Oryza sativa Os05g0150800 protein (Os05g0150800) [Q5WN02]

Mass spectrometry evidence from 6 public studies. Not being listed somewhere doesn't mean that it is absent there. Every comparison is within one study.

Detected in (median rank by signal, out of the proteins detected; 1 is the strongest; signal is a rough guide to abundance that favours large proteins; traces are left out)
* leaf	rank 380 of 3700 (4 studies, 310 to 2200)
* seedling	rank 420 of 4200 (1 study)
* shoot (Oryza sativa with Rhizoctonia solani)	rank 1000 of 4300 (1 study)
* shoot	rank 1100 of 4300 (1 study)